QDPR Dihydropteridine reductase in Sus scrofa

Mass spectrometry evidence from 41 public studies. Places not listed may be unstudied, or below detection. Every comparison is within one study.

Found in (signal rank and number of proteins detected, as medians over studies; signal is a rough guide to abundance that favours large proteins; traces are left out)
• caudate nucleus  #130 of 5100 (1 study)
• liver  #170 of 3700 (2 studies)
• cerebral cortex  #190 of 4600 (1 study)
• adenohypophysis  #200 of 2600 (1 study)
• pancreas  #310 of 6500 (2 studies, 230 to 390)
• liver  #150 of 1500 (1 study)
• Sertoli cells  #35 of 59 (1 study)
• left atrium  #370 of 5200 (1 study)
• kidney  #310 of 3300 (1 study)
• right ventricle  #380 of 5000 (1 study)
• right atrium  #400 of 5200 (1 study)
• left ventricle  #440 of 5000 (1 study)
• lung  #480 of 4600 (1 study)
• lung  #580 of 4200 (2 studies, 390 to 760)
• longissimus dorsi muscle  #670 of 5100 (1 study)
• heart left ventricle  #540 of 2400 (2 studies, 510 to 570)
• pancreatic ductal organoids  #1000 of 8300 (1 study)
• endometrium  #830 of 5100 (1 study)
• lung lower lobe  #700 of 3200 (1 study)
• retina  #320 of 650 (1 study)
• airway leukocytes  #640 of 2400 (1 study)
• lung upper lobe  #710 of 2900 (1 study)
• heart  #540 of 1700 (3 studies, 520 to 850)
• fermented sausage (Sus scrofa with Lactococcus lactis)  #600 of 1900 (1 study)
• skeletal muscle  #630 of 2100 (3 studies, 540 to 680)
• ileum  #810 of 3300 (1 study)
• breast  #660 of 2200 (1 study)
• jejunum  #860 of 3500 (1 study)
• peripheral blood mononuclear cells  #780 of 2800 (1 study)
• skeletal muscle (upper arm)  #590 of 1600 (1 study)
• articular cartilage  #350 of 520 (1 study)
• duodenum  #930 of 3500 (1 study)
• jejunum  #570 of 1300 (1 study)
• skeletal muscle (thigh)  #660 of 1700 (1 study)
• artery  #730 of 2100 (1 study)
• heart  #600 of 1400 (1 study)
• muscle satellite cells  #920 of 2700 (1 study)
• triceps brachii muscle  #560 of 950 (1 study)
• jejunum (Sus scrofa domesticus with Porcine epidemic diarrhea virus)  #660 of 1300 (1 study)
• anterior pituitary cells  #1500 of 6400 (1 study)
• sperm  #850 of 1700 (1 study)
• granulosa cells  #1300 of 3700 (2 studies, 940 to 1600)
• stomach pylorus  #1200 of 3000 (1 study)
• glomerulus  #800 of 1400 (1 study)
• proximal colon  #1300 of 3500 (1 study)
• small intestine submucosa  #900 of 1300 (1 study)
• distal colon  #1700 of 3200 (1 study)
• cecum  #2100 of 3500 (1 study)

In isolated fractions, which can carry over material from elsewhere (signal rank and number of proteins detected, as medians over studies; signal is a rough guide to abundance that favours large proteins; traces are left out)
• kidney, cytosol  #57 of 1600 (1 study)
• liver, cytosol  #130 of 1300 (1 study)
• liver, microsomes  #200 of 1800 (1 study)
• seminal plasma, extracellular vesicles  #380 of 1700 (1 study)
• liver, microsomes  #420 of 1600 (1 study)

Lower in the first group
• liver microsomes of Göttingen minipigs; gestational day 108 vs adult: 1.5x (n=4)
• skeletal muscle (tibialis cranialis) of 3.5-month-old pigs; Duchenne muscular dystrophy model (DMD exon 52 deletion) vs wild type: 1.8x (n=3)